Chlorocebus sabaeus DERA – Deoxyribose-phosphate aldolase

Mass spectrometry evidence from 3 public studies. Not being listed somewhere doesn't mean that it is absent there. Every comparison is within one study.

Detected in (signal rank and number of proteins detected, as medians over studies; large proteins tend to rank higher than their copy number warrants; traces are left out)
  COS-7 cells	rank 1100 of 7900 (1 study)
  Vero E6 cells	rank 2100 of 6100 (1 study)
  Vero E6 cells (Chlorocebus sabaeus with Severe acute respiratory syndrome coronavirus 2)	rank 2300 of 5300 (2 studies, 2100 to 2400)